# XP_003484071.1 calumenin isoform X1 in Sus scrofa

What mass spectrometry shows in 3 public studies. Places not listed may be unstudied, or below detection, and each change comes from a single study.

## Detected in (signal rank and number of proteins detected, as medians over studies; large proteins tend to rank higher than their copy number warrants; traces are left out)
- muscle satellite cells [no. 230 of 2700 (1 study)]
- skeletal muscle (upper arm) [no. 440 of 1600 (1 study)]
- skeletal muscle (thigh) [no. 490 of 1700 (1 study)]
- heart [no. 560 of 1700 (1 study)]
- skeletal muscle [no. 590 of 1800 (2 studies, 550 to 620)]
- triceps brachii muscle [no. 650 of 950 (1 study)]

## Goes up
- DMD exon 52 deletion vs wild type, younger than 1 week, in skeletal muscle of domestic pigs: 1.7x (n=4)